**MANF Mesencephalic astrocyte derived neurotrophic factor in Chlorocebus sabaeus [A0A0D9RNK5]**

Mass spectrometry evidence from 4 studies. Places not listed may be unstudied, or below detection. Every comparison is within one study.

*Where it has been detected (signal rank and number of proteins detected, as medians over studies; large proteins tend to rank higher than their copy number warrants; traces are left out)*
- Vero E6 cells (Chlorocebus sabaeus with Severe acute respiratory syndrome coronavirus 2)	#800 of 4400 (3 studies, 380 to 3400)
- COS-7 cells	#1100 of 7900 (1 study)
- Vero E6 cells	#2100 of 5100 (2 studies, 710 to 3500)